== PolA1, DNA polymerase alpha catalytic subunit, Drosophila melanogaster [P26019] ==

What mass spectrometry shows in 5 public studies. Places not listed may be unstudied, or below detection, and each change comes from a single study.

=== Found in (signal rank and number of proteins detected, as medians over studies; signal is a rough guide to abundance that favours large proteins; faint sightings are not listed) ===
- preblastoderm embryo extract — #490 of 2500 (1 study)
- S2R+ cells — #770 of 4200 (1 study)
- embryo — #950 of 1600 (1 study)
- whole body — #2100 of 3100 (1 study)

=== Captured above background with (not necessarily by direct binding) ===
- Armi KA mutant IP vs control IP — immunoprecipitates from DTME-crosslinked ovaries of Drosophila melanogaster — 4.2× (n=3)